# Bacterial virulence domain-containing protein (PP_1201), Pseudomonas putida [Q88NK6]

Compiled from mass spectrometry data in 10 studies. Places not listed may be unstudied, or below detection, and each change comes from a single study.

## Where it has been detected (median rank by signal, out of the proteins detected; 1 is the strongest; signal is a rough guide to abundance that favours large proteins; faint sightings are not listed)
* cultured cells | no. 1100 of 2100 (7 studies, 830 to 1400)

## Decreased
* Pseudomonas putida KT2440 strain HGL0640 cultured in M9 glucose medium | isoprenol vs no isoprenol | 2.5-fold (n=3)
* Pseudomonas putida KT2440 engineered strain 2595 | 24 h vs 8 h in deepwell plates | 1.9-fold (n=3)
* Pseudomonas putida KT2440 isoprenol-producing CRISPRi strains | CRISPRi of PP_0813, PP_0814, PP_1769 vs control strain | 4.2-fold (n=3)
* genome-reduced Pseudomonas putida KT2440 SEM1.4 cells grown on acetate minimal medium | acetate-evolved clone vs parental strain, both grown in 100 mM acetate | 5.4-fold (n=4)